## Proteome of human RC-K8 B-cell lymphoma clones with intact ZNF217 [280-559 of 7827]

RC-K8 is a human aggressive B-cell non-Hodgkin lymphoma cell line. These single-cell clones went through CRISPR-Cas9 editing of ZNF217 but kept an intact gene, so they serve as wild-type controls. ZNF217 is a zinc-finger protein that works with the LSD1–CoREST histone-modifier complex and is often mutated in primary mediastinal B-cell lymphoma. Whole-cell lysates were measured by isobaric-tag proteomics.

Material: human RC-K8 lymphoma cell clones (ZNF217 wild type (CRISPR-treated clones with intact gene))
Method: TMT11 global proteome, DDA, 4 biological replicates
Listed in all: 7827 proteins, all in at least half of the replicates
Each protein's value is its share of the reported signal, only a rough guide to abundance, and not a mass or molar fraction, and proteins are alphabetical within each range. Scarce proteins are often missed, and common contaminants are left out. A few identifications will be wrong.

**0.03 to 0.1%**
ABCE1
ABCF1
ACAA2
ACADM
ACAT1
AGL
AHCY
AIFM1
AKAP13
ALCAM
ALDH18A1
ANKHD1
AP1B1
APEX1
ASCC3
ASNS
ATAD3A
ATP1A1
ATP2A2
ATP5PD
ATP6V1A
BANF1
BASP1
BAZ1A
BOD1L1
C1QBP
CAD
CALM3/CALM2/CALM1
CALU
CAP1
CAPZB
CAST
CBX5
CCAR1
CCAR2
CCDC88A
CD2AP
CDC37
CDC5L
CEBPZ
CGN
CHD8
CLIP1
CLPX
COBLL1
COPB2
DARS1
DDT/DDTL
DDX17
DDX24
DDX42
DEK
DHX15
DIAPH1
DIDO1
DLAT
DNAJA1
DNAJA2
DNAJC8
DNAJC9
DNM1L
DNM2
DOCK2
EBNA1BP2
ECPAS
EDC4
EEF1A2
EEF1D
EEF1G
EHD1
EIF2D
EIF2S1
EIF2S3/EIF2S3B
EIF3D
EIF4A1
ELAC2
ELMO1
EPS15
ERAP1
ERO1A
ERP29
ESD
ETFA
EXOSC10
FABP5
FH
FKBP3
FKBP5
FLNB
FSCN1
GCC2
GDI2
GEMIN5
GFM1
GLOD4
GLRX3
GMPS
GNL2
GOT2
GPI
GRIPAP1
GSTP1
HADHB
HCFC1
HK1
HMGB2
HNRNPA1/HNRNPA1L3
HNRNPC
HP1BP3
HSPA4L
IDE
IGF2BP3
IGF2R
IK
ILF2
IMPDH2
INPP5D
KARS1
KDM3B
KIF11
KIF21A
KIF4A
KIF5B
KMT2A
LARP1
LIG1
LONP1
LRRC59
LSP1
MANF
MAPRE1
MCM2
MCM6
MDC1
ME2
MIA3
MPHOSPH10
MSH2
MSH6
MVP
MYO5A
MYO6
NAP1L4
NAT10
NFKB1
NIPBL
NME2
NNT
NOL8
NOLC1
NONO
NOP2
NOP56
NOP58
NPLOC4
NSF
NT5DC1
NUP214
NUP50
NUP93
OLA1
OPA1
OSBP
PAF1
PAICS
PALM2AKAP2
PAPSS1
PARK7
PCK2
PCNT
PDS5A
PFKP
PGAM1
PHF3
PLCG2
PLXNB2
PNN
POLA1
POLD1
POLR2B
POLR3A
PPP1CB
PPP1R7
PPP2R1A
PRDX6
PRPF3
PRPF40A
PRPF6
PSIP1
PSMA6
PSMC4
PSMD1
PSMD11
PSMD2
PSPC1
PTMA
PTPRC
QARS1
RAB3GAP1
RAB3GAP2
RAN
RANGAP1
RBM27
RCC2
RFC1
RIF1
RNF213
ROCK2
RPL24
RPL5
RPL7
RPN1
RPS15
RPS3
RPS4X
RPS6
RPSA
RRBP1
RRP1B
RSF1
RSL1D1
RTCB
RUVBL1
SAFB
SAMD9
SART1
SART3
SEC23B
SEC24C
SH3KBP1
SHMT2
SLC3A2
SMARCC2
SMS
SPEN
SRP54
SRP68
SSRP1
STAT3
SWAP70
SYAP1
TCP1
TIMM44
TMF1
TPI1
TRAP1
TRIM25
TRIP11
TRIP12
TUBA1B
TUFM
U2SURP
UBA6
UBAP2L
UBE2I
UBTF
UGGT1
USP14
USP47
USP5
USP7
UTP20
VAPA
VARS1
VARS2
VASP
VDAC2
VWA8
WASHC2A
WDFY4
WDHD1
XPNPEP1
XPO1
YBX1
YLPM1
ZC3HAV1
ZFR
ZNF318
ZNF638
ZW10